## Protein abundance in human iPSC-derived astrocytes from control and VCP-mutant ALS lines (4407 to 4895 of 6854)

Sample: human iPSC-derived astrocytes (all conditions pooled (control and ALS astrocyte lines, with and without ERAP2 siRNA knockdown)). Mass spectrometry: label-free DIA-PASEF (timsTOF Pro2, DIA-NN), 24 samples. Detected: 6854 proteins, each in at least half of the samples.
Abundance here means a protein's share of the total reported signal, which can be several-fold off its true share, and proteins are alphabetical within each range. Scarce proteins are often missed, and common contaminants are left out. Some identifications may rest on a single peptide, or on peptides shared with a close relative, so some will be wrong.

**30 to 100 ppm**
symbol	protein id	name
ATRX	P46100	Transcriptional regulator ATRX
CDH11	P55287	Cadherin-11
EDC3	Q96F86	Enhancer of mRNA-decapping protein 3
EML3	Q32P44	Echinoderm microtubule-associated protein-like 3
FAS	P25445	Tumor necrosis factor receptor superfamily member 6
FGF1	P05230	Fibroblast growth factor 1
GALNT7	Q86SF2	N-acetylgalactosaminyltransferase 7
LOX	P28300	Protein-lysine 6-oxidase
LRWD1	Q9UFC0	Leucine-rich repeat and WD repeat-containing protein 1
MBD2	Q9UBB5	Methyl-CpG-binding domain protein 2
METRN	Q9UJH8	Meteorin
MTX3	Q5HYI7	Metaxin-3
MYD88	Q99836	Myeloid differentiation primary response protein MyD88
NEDD4	P46934	E3 ubiquitin-protein ligase NEDD4
ODR4	Q5SWX8	Protein odr-4 homolog
PCDH18	Q9HCL0	Protocadherin-18
PSEN1	P49768	Presenilin-1
QRICH1	Q2TAL8	Transcriptional regulator QRICH1
RNF40	O75150	E3 ubiquitin-protein ligase BRE1B
RPF2	Q9H7B2	Ribosome production factor 2 homolog
RPS6KB1	P23443	Ribosomal protein S6 kinase beta-1
SGTB	Q96EQ0	Small glutamine-rich tetratricopeptide repeat-containing protein beta
SLC38A10	Q9HBR0	Solute carrier family 38 member 10
SPEG	Q15772	Striated muscle preferentially expressed protein kinase
TM7SF3	Q9NS93	Transmembrane 7 superfamily member 3
WDFY3	Q8IZQ1	WD repeat and FYVE domain-containing protein 3

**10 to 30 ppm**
symbol	accession	protein name
ABCC10	Q5T3U5	ATP-binding cassette sub-family C member 10
ACTN3	Q08043	Alpha-actinin-3
ADA	P00813	Adenosine deaminase
ADAMTS15	Q8TE58	A disintegrin and metalloproteinase with thrombospondin motifs 15
ADAMTS16	Q8TE57	A disintegrin and metalloproteinase with thrombospondin motifs 16
AFF4	Q9UHB7	AF4/FMR2 family member 4
AGAP1	Q9UPQ3	Arf-GAP with GTPase, ANK repeat and PH domain-containing protein 1
AGPAT3	Q9NRZ7	1-acyl-sn-glycerol-3-phosphate acyltransferase gamma
AK5	Q9Y6K8	Adenylate kinase isoenzyme 5
ALS2	Q96Q42	Alsin
AMACR	Q9UHK6	Alpha-methylacyl-CoA racemase
AMDHD2	Q9Y303	N-acetylglucosamine-6-phosphate deacetylase
AMFR	Q9UKV5	E3 ubiquitin-protein ligase AMFR
AMOTL2	Q9Y2J4	Angiomotin-like protein 2
ANAPC7	Q9UJX3	Anaphase-promoting complex subunit 7
ANKLE2	Q86XL3	Ankyrin repeat and LEM domain-containing protein 2
AP5Z1	O43299	AP-5 complex subunit zeta-1
ARAP1	Q96P48	Arf-GAP with Rho-GAP domain, ANK repeat and PH domain-containing protein 1
ARHGAP21	Q5T5U3	Rho GTPase-activating protein 21
ARHGAP23	Q9P227	Rho GTPase-activating protein 23
ARID1B	Q8NFD5	AT-rich interactive domain-containing protein 1B
ARL6IP4	Q66PJ3	ADP-ribosylation factor-like protein 6-interacting protein 4
ARMCX1	Q9P291	Armadillo repeat-containing X-linked protein 1
ARMCX2	Q7L311	Armadillo repeat-containing X-linked protein 2
ARMT1	Q9H993	Damage-control phosphatase ARMT1
ARRB2	P32121	Beta-arrestin-2
ATAD3B	Q5T9A4	ATPase family AAA domain-containing protein 3B
ATL2	Q8NHH9	Atlastin-2
ATP1B2	P14415	Sodium/potassium-transporting ATPase subunit beta-2
ATP6V0D2	Q8N8Y2	V-type proton ATPase subunit d 2
ATP6V1G2	O95670	V-type proton ATPase subunit G 2
ATRIP	Q8WXE1	ATR-interacting protein
ATRN	O75882	Attractin
AVL9	Q8NBF6	Late secretory pathway protein AVL9 homolog
AXL	P30530	Tyrosine-protein kinase receptor UFO
B3GLCT	Q6Y288	Beta-1,3-glucosyltransferase
BCCIP	Q9P287	BRCA2 and CDKN1A-interacting protein
BET1	O15155	BET1 homolog
BIRC6	Q9NR09	Dual E2 ubiquitin-conjugating enzyme/E3 ubiquitin-protein ligase BIRC6
BPNT2	Q9NX62	Golgi-resident adenosine 3',5'-bisphosphate 3'-phosphatase
BPTF	Q12830	Nucleosome-remodeling factor subunit BPTF
BRSK2	Q8IWQ3	Serine/threonine-protein kinase BRSK2
BYSL	Q13895	Bystin
C1orf50	Q9BV19	Uncharacterized protein C1orf50
C6orf47	O95873	Uncharacterized protein C6orf47
C8orf33	Q9H7E9	UPF0488 protein C8orf33
C8orf82	Q6P1X6	UPF0598 protein C8orf82
CALCOCO1	Q9P1Z2	Calcium-binding and coiled-coil domain-containing protein 1
CAMKK2	Q96RR4	Calcium/calmodulin-dependent protein kinase kinase 2
CANT1	Q8WVQ1	Soluble calcium-activated nucleotidase 1
CAPN7	Q9Y6W3	Calpain-7
CASC3	O15234	Protein CASC3
CCDC146	Q8IYE0	Coiled-coil domain-containing protein 146
CCDC51	Q96ER9	Mitochondrial potassium channel
CCM2	Q9BSQ5	Cerebral cavernous malformations 2 protein
CDC42SE2	Q9NRR3	CDC42 small effector protein 2
CDKAL1	Q5VV42	Threonylcarbamoyladenosine tRNA methylthiotransferase
CDO1	Q16878	Cysteine dioxygenase type 1
CEMIP	Q8WUJ3	Cell migration-inducing and hyaluronan-binding protein
CEP41	Q9BYV8	Centrosomal protein of 41 kDa
CERCAM	Q5T4B2	Inactive glycosyltransferase 25 family member 3
CHD1	O14646	Chromodomain-helicase-DNA-binding protein 1
CHKA	P35790	Choline kinase alpha
CHMP6	Q96FZ7	Charged multivesicular body protein 6
CHPT1	Q8WUD6	Cholinephosphotransferase 1
CLP1	Q92989	Polyribonucleotide 5'-hydroxyl-kinase Clp1
CLPB	Q9H078	Mitochondrial disaggregase
COA3	Q9Y2R0	Cytochrome c oxidase assembly factor 3 homolog, mitochondrial
COG2	Q14746	Conserved oligomeric Golgi complex subunit 2
COMMD9	Q9P000	COMM domain-containing protein 9
COQ7	Q99807	NADPH-dependent 3-demethoxyubiquinone 3-hydroxylase, mitochondrial
COQ8B	Q96D53	Atypical kinase COQ8B, mitochondrial
CPXM1	Q96SM3	Probable carboxypeptidase X1
CRACD	Q6ZU35	Capping protein-inhibiting regulator of actin dynamics
CRADD	P78560	Death domain-containing protein CRADD
CRIPT	Q9P021	Cysteine-rich PDZ-binding protein
CROT	Q9UKG9	Peroxisomal carnitine O-octanoyltransferase
CSAD	Q9Y600	Cysteine sulfinic acid decarboxylase
CSNK1D	P48730	Casein kinase I isoform delta
CTBS	Q01459	Di-N-acetylchitobiase
CTIF	O43310	CBP80/20-dependent translation initiation factor
CTU2	Q2VPK5	Cytoplasmic tRNA 2-thiolation protein 2
CYB5R4	Q7L1T6	Cytochrome b5 reductase 4
CYP20A1	Q6UW02	Cytochrome P450 20A1
D2HGDH	Q8N465	D-2-hydroxyglutarate dehydrogenase, mitochondrial
DCAF1	Q9Y4B6	DDB1- and CUL4-associated factor 1
DDX19B	Q9UMR2	ATP-dependent RNA helicase DDX19B
DDX24	Q9GZR7	ATP-dependent RNA helicase DDX24
DENND4C	Q5VZ89	DENN domain-containing protein 4C
DHODH	Q02127	Dihydroorotate dehydrogenase (quinone), mitochondrial
DHPS	P49366	Deoxyhypusine synthase
DHTKD1	Q96HY7	2-oxoadipate dehydrogenase complex component E1
DHX16	O60231	Pre-mRNA-splicing factor ATP-dependent RNA helicase DHX16
DIMT1	Q9UNQ2	Dimethyladenosine transferase
DMAP1	Q9NPF5	DNA methyltransferase 1-associated protein 1
DMWD	Q09019	Dystrophia myotonica WD repeat-containing protein
DNAJC2	Q99543	DnaJ homolog subfamily C member 2
DNAL1	Q4LDG9	Dynein axonemal light chain 1
DNMT1	P26358	DNA (cytosine-5)-methyltransferase 1
DNMT3A	Q9Y6K1	DNA (cytosine-5)-methyltransferase 3A
DNTTIP2	Q5QJE6	Deoxynucleotidyltransferase terminal-interacting protein 2
DOCK5	Q9H7D0	Dedicator of cytokinesis protein 5
DR1	Q01658	Protein Dr1
DYNLL2	Q96FJ2	Dynein light chain 2, cytoplasmic
ECD	O95905	Protein ecdysoneless homolog
ECSIT	Q9BQ95	Evolutionarily conserved signaling intermediate in Toll pathway, mitochondrial
EFCAB14	O75071	EF-hand calcium-binding domain-containing protein 14
EIF4ENIF1	Q9NRA8	Eukaryotic translation initiation factor 4E transporter
EIPR1	Q53HC9	EARP and GARP complex-interacting protein 1
ELAC1	Q9H777	Zinc phosphodiesterase ELAC protein 1
ELP2	Q6IA86	Elongator complex protein 2
EMC9	Q9Y3B6	ER membrane protein complex subunit 9
EPHB3	P54753	Ephrin type-B receptor 3
EPS8	Q12929	Epidermal growth factor receptor kinase substrate 8
ETFDH	Q16134	Electron transfer flavoprotein-ubiquinone oxidoreductase, mitochondrial
EXOC6	Q8TAG9	Exocyst complex component 6
EXT2	Q93063	Exostosin-2
F11R	Q9Y624	Junctional adhesion molecule A
F8A3	F8A3	
FAM234A	Q9H0X4	Protein FAM234A
FAM50A	Q14320	Protein FAM50A
FAM89B	Q8N5H3	Leucine repeat adapter protein 25
FARS2	O95363	Phenylalanine--tRNA ligase, mitochondrial
FBXO30	Q8TB52	F-box only protein 30
FHOD1	Q9Y613	FH1/FH2 domain-containing protein 1
FLAD1	Q8NFF5	FAD synthase
FOXO3	O43524	Forkhead box protein O3
FRMD4A	Q9P2Q2	FERM domain-containing protein 4A
FUT8	Q9BYC5	Alpha-(1,6)-fucosyltransferase
FXN	Q16595	Frataxin, mitochondrial
GAS8	O95995	Dynein regulatory complex subunit 4
GGA1	Q9UJY5	ADP-ribosylation factor-binding protein GGA1
GLIPR1	P48060	Glioma pathogenesis-related protein 1
GMPR	P36959	GMP reductase 1
GNPAT	O15228	Dihydroxyacetone phosphate acyltransferase
GOLGA5	Q8TBA6	Golgin subfamily A member 5
GOSR1	O95249	Golgi SNAP receptor complex member 1
GPN3	Q9UHW5	GPN-loop GTPase 3
GPR107	Q5VW38	Protein GPR107
GTF3C4	Q9UKN8	General transcription factor 3C polypeptide 4
GUCY1B1	Q02153	Guanylate cyclase soluble subunit beta-1
HACL1	Q9UJ83	2-hydroxyacyl-CoA lyase 1
HAUS8	Q9BT25	HAUS augmin-like complex subunit 8
HCCS	P53701	Holocytochrome c-type synthase
HDAC1	Q13547	Histone deacetylase 1
HDHD3	Q9BSH5	Haloacid dehalogenase-like hydrolase domain-containing protein 3
HECTD4	Q9Y4D8	Probable E3 ubiquitin-protein ligase HECTD4
HKDC1	Q2TB90	Hexokinase HKDC1
HLA-G	P17693	HLA class I histocompatibility antigen, alpha chain G
HMG20A	Q9NP66	High mobility group protein 20A
HMG20B	Q9P0W2	SWI/SNF-related matrix-associated actin-dependent regulator of chromatin subfamily E member 1-related
HSPA12B	Q96MM6	Heat shock 70 kDa protein 12B
IBA57	Q5T440	Iron-sulfur cluster assembly factor IBA57, mitochondrial
IFIT1	P09914	Antiviral innate immune response effector IFIT1
IFT22	Q9H7X7	Intraflagellar transport protein 22 homolog
IFT46	Q9NQC8	Intraflagellar transport protein 46 homolog
IMP4	Q96G21	U3 small nucleolar ribonucleoprotein protein IMP4
INTS11	Q5TA45	Integrator complex subunit 11
INTS4	Q96HW7	Integrator complex subunit 4
INTS7	Q9NVH2	Integrator complex subunit 7
IPO11	Q9UI26	Importin-11
IPO13	O94829	Importin-13
ITGB3	P05106	Integrin beta-3
ITM2B	Q9Y287	Integral membrane protein 2B
JAGN1	Q8N5M9	Protein jagunal homolog 1
KCMF1	Q9P0J7	E3 ubiquitin-protein ligase KCMF1
KIAA1143	Q96AT1	Uncharacterized protein KIAA1143
KIF1B	O60333	Kinesin-like protein KIF1B
KIF21A	Q7Z4S6	Kinesin-like protein KIF21A
KIF3C	O14782	Kinesin-like protein KIF3C
KNOP1	Q1ED39	Lysine-rich nucleolar protein 1
KRAS	P01116	GTPase KRas
KRR1	Q13601	KRR1 small subunit processome component homolog
KSR1	Q8IVT5	Kinase suppressor of Ras 1
KXD1	Q9BQD3	KxDL motif-containing protein 1
L1CAM	P32004	Neural cell adhesion molecule L1
L2HGDH	Q9H9P8	L-2-hydroxyglutarate dehydrogenase, mitochondrial
LARP4B	Q92615	La-related protein 4B
LEMD3	Q9Y2U8	Inner nuclear membrane protein Man1
LIX1L	Q8IVB5	LIX1-like protein
LTV1	Q96GA3	Protein LTV1 homolog
LYSMD1	Q96S90	LysM and putative peptidoglycan-binding domain-containing protein 1
MAD2L1	Q13257	Mitotic spindle assembly checkpoint protein MAD2A
MAIP1	Q8WWC4	m-AAA protease-interacting protein 1, mitochondrial
MAN1B1	Q9UKM7	Endoplasmic reticulum mannosyl-oligosaccharide 1,2-alpha-mannosidase
MAN2A1	Q16706	Alpha-mannosidase 2
MANBA	O00462	Beta-mannosidase
MAP7D3	Q8IWC1	MAP7 domain-containing protein 3
MARS2	Q96GW9	Methionine--tRNA ligase, mitochondrial
MATN2	O00339	Matrilin-2
MBD3	O95983	Methyl-CpG-binding domain protein 3
MCRIP1	C9JLW8	Mapk-regulated corepressor-interacting protein 1
MED14	O60244	Mediator of RNA polymerase II transcription subunit 14
MED24	O75448	Mediator of RNA polymerase II transcription subunit 24
MED25	Q71SY5	Mediator of RNA polymerase II transcription subunit 25
MEIS3P2	A8K0S8	Putative homeobox protein Meis3-like 2
METTL16	Q86W50	RNA N(6)-adenosine-methyltransferase METTL16
METTL3	Q86U44	N(6)-adenosine-methyltransferase catalytic subunit METTL3
MFSD10	Q14728	Major facilitator superfamily domain-containing protein 10
MGAT1	P26572	Alpha-1,3-mannosyl-glycoprotein 2-beta-N-acetylglucosaminyltransferase
MIA2	Q96PC5	Melanoma inhibitory activity protein 2
MICU1	Q9BPX6	Calcium uptake protein 1, mitochondrial
MID1	O15344	E3 ubiquitin-protein ligase Midline-1
MIEF1	MIEF1	
MLLT1	Q03111	Protein ENL
MMAA	Q8IVH4	Methylmalonic aciduria type A protein, mitochondrial
MOB4	Q9Y3A3	MOB-like protein phocein
MORF4L2	Q15014	Mortality factor 4-like protein 2
MPG	P29372	DNA-3-methyladenine glycosylase
MPP2	Q14168	MAGUK p55 subfamily member 2
MRPL10	Q7Z7H8	Large ribosomal subunit protein uL10m
MRPL30	Q8TCC3	Large ribosomal subunit protein uL30m
MRPL33	O75394	Large ribosomal subunit protein bL33m
MRRF	Q96E11	Ribosome-recycling factor, mitochondrial
MSH3	P20585	DNA mismatch repair protein Msh3
MSRB2	Q9Y3D2	Methionine-R-sulfoxide reductase B2, mitochondrial
MTIF2	P46199	Translation initiation factor IF-2, mitochondrial
MTMR9	Q96QG7	Myotubularin-related protein 9
MTSS2	Q765P7	Protein MTSS 2
MYCBP2	O75592	E3 ubiquitin-protein ligase MYCBP2
MYLK4	Q86YV6	Myosin light chain kinase family member 4
MYO1D	O94832	Unconventional myosin-Id
MYO5C	Q9NQX4	Unconventional myosin-Vc
N6AMT1	N6AMT1	
NAA30	Q147X3	N-alpha-acetyltransferase 30
NACC2	Q96BF6	Nucleus accumbens-associated protein 2
NARS2	Q96I59	Asparaginyl-tRNA synthetase
NCAPD2	Q15021	Condensin complex subunit 1
NCKIPSD	Q9NZQ3	NCK-interacting protein with SH3 domain
NDC1	Q9BTX1	Nucleoporin NDC1
NDE1	Q9NXR1	Nuclear distribution protein nudE homolog 1
NDUFAF4	Q9P032	NADH dehydrogenase [ubiquinone] 1 alpha subcomplex assembly factor 4
NFYC	Q13952	Nuclear transcription factor Y subunit gamma
NGRN	Q9NPE2	Neugrin
NHLRC3	Q5JS37	NHL repeat-containing protein 3
NIFK	Q9BYG3	MKI67 FHA domain-interacting nucleolar phosphoprotein
NIPBL	Q6KC79	Nipped-B-like protein
NKRF	O15226	NF-kappa-B-repressing factor
NLGN4X	Q8N0W4	Neuroligin-4, X-linked
NMI	Q13287	N-myc-interactor
NOB1	Q9ULX3	RNA-binding protein NOB1
NOL7	Q9UMY1	U3 small nucleolar RNA-associated protein NOL7
NOSIP	Q9Y314	Nitric oxide synthase-interacting protein
NT5C3A	Q9H0P0	Cytosolic 5'-nucleotidase 3A
NT5C3B	Q969T7	7-methylguanosine phosphate-specific 5'-nucleotidase
NT5DC1	Q5TFE4	5'-nucleotidase domain-containing protein 1
OARD1	Q9Y530	ADP-ribose glycohydrolase OARD1
OSBPL2	Q9H1P3	Oxysterol-binding protein-related protein 2
OSBPL3	Q9H4L5	Oxysterol-binding protein-related protein 3
OTUD7B	Q6GQQ9	OTU domain-containing protein 7B
OXA1L	Q15070	Mitochondrial inner membrane protein OXA1L
OXNAD1	Q96HP4	Oxidoreductase NAD-binding domain-containing protein 1
PACS2	Q86VP3	Phosphofurin acidic cluster sorting protein 2
PALS1	Q8N3R9	Protein PALS1
PAM16	Q9Y3D7	Mitochondrial import inner membrane translocase subunit TIM16
PARN	O95453	Poly(A)-specific ribonuclease PARN
PCDH8	O95206	Protocadherin-8
PDGFC	Q9NRA1	Platelet-derived growth factor C
PDRG1	Q9NUG6	p53 and DNA damage-regulated protein 1
PFKFB2	O60825	6-phosphofructo-2-kinase/fructose-2,6-bisphosphatase 2
PHKA2	P46019	Phosphorylase b kinase regulatory subunit alpha, liver isoform
PHKB	Q93100	Phosphorylase b kinase regulatory subunit beta
PHYKPL	Q8IUZ5	5-phosphohydroxy-L-lysine phospho-lyase
PI4KB	Q9UBF8	Phosphatidylinositol 4-kinase beta
PIEZO1	Q92508	Piezo-type mechanosensitive ion channel component 1
PIGU	Q9H490	GPI-anchor transamidase component PIGU
PKD2	Q13563	Polycystin-2
PLEKHA3	Q9HB20	Pleckstrin homology domain-containing family A member 3
PLXNA3	P51805	Plexin-A3
PLXNB3	Q9ULL4	Plexin-B3
PNO1	Q9NRX1	RNA-binding protein PNO1
POGLUT3	Q7Z4H8	Protein O-glucosyltransferase 3
POLD2	P49005	DNA polymerase delta subunit 2
POLR1B	Q9H9Y6	DNA-directed RNA polymerase I subunit RPA2
POLR2L	P62875	DNA-directed RNA polymerases I, II, and III subunit RPABC5
POMGNT2	Q8NAT1	Protein O-linked-mannose beta-1,4-N-acetylglucosaminyltransferase 2
POMT1	Q9Y6A1	Protein O-mannosyl-transferase 1
PPP1R10	Q96QC0	Serine/threonine-protein phosphatase 1 regulatory subunit 10
PPP1R9B	Q96SB3	Neurabin-2
PPP4R3A	Q6IN85	Serine/threonine-protein phosphatase 4 regulatory subunit 3A
PPP6R1	Q9UPN7	Serine/threonine-protein phosphatase 6 regulatory subunit 1
PRICKLE2	Q7Z3G6	Prickle-like protein 2
PRKAA2	P54646	5'-AMP-activated protein kinase catalytic subunit alpha-2
PROM1	O43490	Prominin-1
PRSS35	Q8N3Z0	Inactive serine protease 35
PRUNE1	Q86TP1	Exopolyphosphatase PRUNE1
PSMG3	Q9BT73	Proteasome assembly chaperone 3
PTAR1	Q7Z6K3	Protein prenyltransferase alpha subunit repeat-containing protein 1
PTDSS2	Q9BVG9	Phosphatidylserine synthase 2
PTPMT1	Q8WUK0	Phosphatidylglycerophosphatase and protein-tyrosine phosphatase 1
PTRH1	Q86Y79	Peptidyl-tRNA hydrolase
PUM2	Q8TB72	Pumilio homolog 2
PWP2	Q15269	Periodic tryptophan protein 2 homolog
PXK	Q7Z7A4	PX domain-containing protein kinase-like protein
QPCTL	Q9NXS2	Glutaminyl-peptide cyclotransferase-like protein
QTRT2	Q9H974	Queuine tRNA-ribosyltransferase accessory subunit 2
RAB24	Q969Q5	Ras-related protein Rab-24
RAB2B	Q8WUD1	Ras-related protein Rab-2B
RAB39B	Q96DA2	Ras-related protein Rab-39B
RAPGEF2	Q9Y4G8	Rap guanine nucleotide exchange factor 2
RARS2	Q5T160	Probable arginine--tRNA ligase, mitochondrial
RB1	P06400	Retinoblastoma-associated protein
RBBP5	Q15291	Retinoblastoma-binding protein 5
RBBP6	Q7Z6E9	E3 ubiquitin-protein ligase RBBP6
RBFOX2	O43251	RNA binding protein fox-1 homolog 2
RBM42	Q9BTD8	RNA-binding protein 42
RCL1	Q9Y2P8	RNA 3'-terminal phosphate cyclase-like protein
RCOR1	Q9UKL0	REST corepressor 1
RCOR3	Q9P2K3	REST corepressor 3
REEP3	Q6NUK4	Receptor expression-enhancing protein 3
REEP6	Q96HR9	Receptor expression-enhancing protein 6
RFC2	P35250	Replication factor C subunit 2
RGS12	O14924	Regulator of G-protein signaling 12
RHBDD2	Q6NTF9	Rhomboid domain-containing protein 2
RIMOC1	A6NDU8	RAB7A-interacting MON1-CCZ1 complex subunit 1
RIOK3	O14730	Serine/threonine-protein kinase RIO3
RMND1	Q9NWS8	Required for meiotic nuclear division protein 1 homolog
RNASET2	O00584	Ribonuclease T2
RND3	P61587	Rho-related GTP-binding protein RhoE
RNF25	Q96BH1	E3 ubiquitin-protein ligase RNF25
RPL37	P61927	Large ribosomal subunit protein eL37
RPRD2	Q5VT52	Regulation of nuclear pre-mRNA domain-containing protein 2
RPS4Y1	P22090	Small ribosomal subunit protein eS4, Y isoform 1
RPS6KA2	Q15349	Ribosomal protein S6 kinase alpha-2
RRAGC	Q9HB90	Ras-related GTP-binding protein C
RRAS2	P62070	Ras-related protein R-Ras2
RWDD4	Q6NW29	RWD domain-containing protein 4
S1PR3	Q99500	Sphingosine 1-phosphate receptor 3
SAMD4A	Q9UPU9	Protein Smaug homolog 1
SAP30BP	Q9UHR5	SAP30-binding protein
SCAMP1	O15126	Secretory carrier-associated membrane protein 1
SCRN3	Q0VDG4	Secernin-3
SDC2	P34741	Syndecan-2
SEC61A2	Q9H9S3	Protein transport protein Sec61 subunit alpha isoform 2
SELENOK	Q9Y6D0	Selenoprotein K
SELENOT	P62341	Thioredoxin reductase-like selenoprotein T
SEMA3C	Q99985	Semaphorin-3C
SENP7	Q9BQF6	Sentrin-specific protease 7
SERPINB7	O75635	Serpin B7
SESN2	P58004	Sestrin-2
SESTD1	Q86VW0	SEC14 domain and spectrin repeat-containing protein 1
SETD1A	O15047	Histone-lysine N-methyltransferase SETD1A
SEZ6	Q53EL9	Seizure protein 6 homolog
SEZ6L2	Q6UXD5	Seizure 6-like protein 2
SF3B5	Q9BWJ5	Splicing factor 3B subunit 5
SGCB	Q16585	Beta-sarcoglycan
SHC1	P29353	SHC-transforming protein 1
SHMT1	P34896	Serine hydroxymethyltransferase, cytosolic
SHPK	Q9UHJ6	Sedoheptulokinase
SLC25A10	Q9UBX3	Mitochondrial dicarboxylate carrier
SLC35A4	SLC35A4	
SLC39A6	Q13433	Zinc transporter ZIP6
SLC4A1AP	Q9BWU0	Kanadaptin
SLC4A2	P04920	Anion exchange protein 2
SLC5A6	Q9Y289	Sodium-dependent multivitamin transporter
SMARCA2	P51531	SWI/SNF-related matrix-associated actin-dependent regulator of chromatin subfamily A member 2
SMARCD1	Q96GM5	SWI/SNF-related matrix-associated actin-dependent regulator of chromatin subfamily D member 1
SMG6	Q86US8	Telomerase-binding protein EST1A
SMYD3	Q9H7B4	Histone-lysine N-methyltransferase SMYD3
SMYD5	Q6GMV2	Protein-lysine N-trimethyltransferase SMYD5
SNX30	Q5VWJ9	Sorting nexin-30
SOWAHC	Q53LP3	Ankyrin repeat domain-containing protein SOWAHC
SPA17	Q15506	Sperm surface protein Sp17
SPARCL1	Q14515	SPARC-like protein 1
SRCAP	Q6ZRS2	Helicase SRCAP
SRGAP1	Q7Z6B7	SLIT-ROBO Rho GTPase-activating protein 1
STAG2	Q8N3U4	Cohesin subunit SA-2
STARD13	Q9Y3M8	StAR-related lipid transfer protein 13
STAT5B	P51692	Signal transducer and activator of transcription 5B
STBD1	O95210	Starch-binding domain-containing protein 1
STEEP1	Q9H5V9	STING ER exit protein
STIM2	Q9P246	Stromal interaction molecule 2
STK3	Q13188	Serine/threonine-protein kinase 3
STON1	Q9Y6Q2	Stonin-1
STX16	O14662	Syntaxin-16
STX18	Q9P2W9	Syntaxin-18
SUGP1	Q8IWZ8	SURP and G-patch domain-containing protein 1
SUMF1	Q8NBK3	Formylglycine-generating enzyme
SURF6	O75683	Surfeit locus protein 6
SYNGR2	O43760	Synaptogyrin-2
SYT1	P21579	Synaptotagmin-1
SYTL2	Q9HCH5	Synaptotagmin-like protein 2
TACO1	Q9BSH4	Translational activator of cytochrome c oxidase 1
TAMM41	Q96BW9	Phosphatidate cytidylyltransferase, mitochondrial
TAOK2	Q9UL54	Serine/threonine-protein kinase TAO2
TAOK3	Q9H2K8	Serine/threonine-protein kinase TAO3
TATDN1	Q6P1N9	Deoxyribonuclease TATDN1
TBC1D5	Q92609	TBC1 domain family member 5
TBL1XR1	Q9BZK7	F-box-like/WD repeat-containing protein TBL1XR1
TDRD3	Q9H7E2	Tudor domain-containing protein 3
TECPR2	O15040	Tectonin beta-propeller repeat-containing protein 2
TEX2	Q8IWB9	Testis-expressed protein 2
THAP11	Q96EK4	THAP domain-containing protein 11
THEM6	Q8WUY1	Protein THEM6
THOC7	Q6I9Y2	THO complex subunit 7
TIMM22	Q9Y584	Mitochondrial import inner membrane translocase subunit Tim22
TMA16	Q96EY4	Translation machinery-associated protein 16
TMCC1	O94876	Transmembrane and coiled-coil domains protein 1
TMEM123	Q8N131	Porimin
TMEM192	Q8IY95	Transmembrane protein 192
TMEM67	Q5HYA8	Meckelin
TMPPE	Q6ZT21	Transmembrane protein with metallophosphoesterase domain
TNIP1	Q15025	TNFAIP3-interacting protein 1
TOM1L1	O75674	TOM1-like protein 1
TONSL	Q96HA7	Tonsoku-like protein
TOP2A	P11388	DNA topoisomerase 2-alpha
TPD52	P55327	Tumor protein D52
TRADD	Q15628	Tumor necrosis factor receptor type 1-associated DEATH domain protein
TRAM1	Q15629	Translocating chain-associated membrane protein 1
TRAPPC12	Q8WVT3	Trafficking protein particle complex subunit 12
TRAPPC2L	Q9UL33	Trafficking protein particle complex subunit 2-like protein
TRAPPC9	Q96Q05	Trafficking protein particle complex subunit 9
TRIM9	Q9C026	E3 ubiquitin-protein ligase TRIM9
TRMT11	Q7Z4G4	tRNA (guanine(10)-N(2))-methyltransferase TRMT11
TRMT2A	Q8IZ69	tRNA (uracil-5-)-methyltransferase homolog A
TRMT61A	Q96FX7	tRNA (adenine(58)-N(1))-methyltransferase catalytic subunit TRMT61A
TRPM4	Q8TD43	Transient receptor potential cation channel subfamily M member 4
TSC22D4	Q9Y3Q8	TSC22 domain family protein 4
TSEN15	Q8WW01	tRNA-splicing endonuclease subunit Sen15
TSSC4	Q9Y5U2	U5 small nuclear ribonucleoprotein TSSC4
TTC21A	Q8NDW8	Tetratricopeptide repeat protein 21A
TTC39C	Q8N584	Tetratricopeptide repeat protein 39C
TTYH1	Q9H313	Protein tweety homolog 1
TUBG2	Q9NRH3	Tubulin gamma-2 chain
TXNL4A	P83876	Thioredoxin-like protein 4A
TXNRD2	Q9NNW7	Thioredoxin reductase 2, mitochondrial
UAP1	Q16222	UDP-N-acetylhexosamine pyrophosphorylase
UBA7	P41226	Ubiquitin-like modifier-activating enzyme 7
UBR2	Q8IWV8	E3 ubiquitin-protein ligase UBR2
UBR3	Q6ZT12	E3 ubiquitin-protein ligase UBR3
UBR5	O95071	E3 ubiquitin-protein ligase UBR5
UBTD1	Q9HAC8	Ubiquitin domain-containing protein 1
UEVLD	Q8IX04	Ubiquitin-conjugating enzyme E2 variant 3
UQCC2	Q9BRT2	Ubiquinol-cytochrome c reductase complex assembly factor 2
UQCRFS1	P47985	Cytochrome b-c1 complex subunit Rieske, mitochondrial
USP4	Q13107	Ubiquitin carboxyl-terminal hydrolase 4
USP48	Q86UV5	Ubiquitin carboxyl-terminal hydrolase 48
UST	Q9Y2C2	Uronyl 2-sulfotransferase
UTP14A	Q9BVJ6	U3 small nucleolar RNA-associated protein 14 homolog A
UTP20	O75691	Small subunit processome component 20 homolog
VAT1L	Q9HCJ6	Synaptic vesicle membrane protein VAT-1 homolog-like
VPS50	Q96JG6	Syndetin
VRK1	Q99986	Serine/threonine-protein kinase VRK1
VWA1	Q6PCB0	von Willebrand factor A domain-containing protein 1
WDR37	Q9Y2I8	WD repeat-containing protein 37
WDR5	P61964	WD repeat-containing protein 5
WDR55	Q9H6Y2	WD repeat-containing protein 55
WDR6	Q9NNW5	tRNA (34-2'-O)-methyltransferase regulator WDR6
WDR7	Q9Y4E6	WD repeat-containing protein 7
WDR70	Q9NW82	WD repeat-containing protein 70
WDR81	Q562E7	WD repeat-containing protein 81
WNT5A	P41221	Protein Wnt-5a
WRNIP1	Q96S55	ATPase WRNIP1
WTAP	Q15007	Pre-mRNA-splicing regulator WTAP
XRCC4	Q13426	DNA repair protein XRCC4
YEATS2	Q9ULM3	YEATS domain-containing protein 2
YIF1A	O95070	Protein YIF1A
ZC3H13	Q5T200	Zinc finger CCCH domain-containing protein 13
ZCCHC3	Q9NUD5	Zinc finger CCHC domain-containing protein 3
ZFP36L1	Q07352	mRNA decay activator protein ZFP36L1
ZFYVE19	Q96K21	Abscission/NoCut checkpoint regulator
ZMYM3	Q14202	Zinc finger MYM-type protein 3
ZNF185	O15231	Zinc finger protein 185